== Proteus mirabilis pyrG (CTP synthase) [B4EUF6] ==

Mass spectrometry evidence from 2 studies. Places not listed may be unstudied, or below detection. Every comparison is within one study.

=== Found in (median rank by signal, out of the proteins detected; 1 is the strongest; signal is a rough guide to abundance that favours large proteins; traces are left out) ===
- cultured cells | rank 120 of 1700 (1 study)
- biofilm (Proteus mirabilis with Escherichia coli) | rank 420 of 5300 (1 study)
- biofilm (Proteus mirabilis with Escherichia coli with Enterococcus faecalis) | rank 460 of 5700 (1 study)
- biofilm (Proteus mirabilis with Enterococcus faecalis) | rank 490 of 5000 (1 study)